## Arf79F, ADP ribosylation factor at 79F, isoform J in Drosophila melanogaster

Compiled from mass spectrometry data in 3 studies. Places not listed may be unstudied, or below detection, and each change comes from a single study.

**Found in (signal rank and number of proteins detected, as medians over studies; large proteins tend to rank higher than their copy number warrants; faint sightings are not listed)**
- trachea	no. 190 of 700 (1 study)
- midgut	no. 280 of 1400 (2 studies, 220 to 350)

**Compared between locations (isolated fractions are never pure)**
- Drosophila melanogaster; jump muscle vs flight muscle: 1.8x lower (n=2)